# A0A3Q2UEQ5, Fission, mitochondrial 1, Gallus gallus

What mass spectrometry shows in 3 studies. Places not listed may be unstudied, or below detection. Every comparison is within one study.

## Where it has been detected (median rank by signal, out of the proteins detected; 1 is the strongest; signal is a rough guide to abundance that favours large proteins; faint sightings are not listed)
midbrain: rank 1100 of 5800 (1 study)
chondrogenic micromass culture: rank 2800 of 5900 (1 study)

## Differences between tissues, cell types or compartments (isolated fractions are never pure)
migrasomes (collagen) vs cell body [Gallus gallus embryo cells]: 1.7-fold lower (n=3)
migrasomes (trypsin) vs cell body [Gallus gallus embryo cells]: 2.1-fold lower (n=2)